**Polar metabolites in the hippocampus of saline-treated adult female Sprague-Dawley rats (positive-mode LC-MS)**

Hippocampi were taken from adult female Sprague-Dawley rats with regular estrous cycles after a month of saline dosing. These saline animals were the control group of a study on nicotine and oral contraceptives. Small polar metabolites were measured by reversed-phase liquid chromatography with Orbitrap mass spectrometry in positive ion mode.

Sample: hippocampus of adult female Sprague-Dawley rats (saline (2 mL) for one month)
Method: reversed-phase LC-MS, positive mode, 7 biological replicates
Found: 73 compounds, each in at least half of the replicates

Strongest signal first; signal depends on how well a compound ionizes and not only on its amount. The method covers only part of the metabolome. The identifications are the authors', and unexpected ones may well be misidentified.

Creatine
Hypoxanthine
Leucine
GABA
N-Acetylaspartic acid
Nicotinamide
Glutamine
Phenylalanine
Creatinine
Pyroglutamic acid
Phosphocholine
Methionine
Proline
Tyrosine
Carnitine
Arginine
Spermidine
Adenine
Deoxycarnitine
Uracil
Threonine
beta-Alanine
Aspartic acid
Tryptophan
Cytidine
Lysine
Histidine
D-Malic acid
4-Guanidinobutanoic acid
Taurine
Serine
Mannose
Citrulline
Anserine
N-Acetylalanine
Phosphoethanolamine
Glycine
Dihydrouracil
Glycerol
Pipecolic acid
N6,N6,N6-Trimethyllysine
2-Hydroxyphenylacetic acid
Pyridoxal
Asparagine
3-Hydroxy-3-methylglutaric acid
2-Aminoadipic acid
N-alpha-Acetyllysine
N-Acetylneuraminic acid
Phosphoserine
Methylhistidine
5-Aminolevulinic acid
CMP
Ornithine
N-Acetylglutamic acid
Glucose 6-phosphate
AMP
Allothreonine
Uric acid
Deoxycytidine
Succinic acid
Carnosine
Thiamine monophosphate
CDP-choline
N-Acetylgalactosamine
Putrescine
Orotic acid
1,3-Diaminopropane
3-Methylhistamine
Pyridoxal 5'-phosphate
3-Ureidopropionic acid
Nicotinic acid
Ribose 5-phosphate
Cystathionine

Creatine leads the list, with the inhibitory neurotransmitter GABA and the neuron-specific metabolite N-acetylaspartate also near the top, as expected for brain tissue. The high hypoxanthine signal may partly reflect breakdown of adenine nucleotides between dissection and freezing.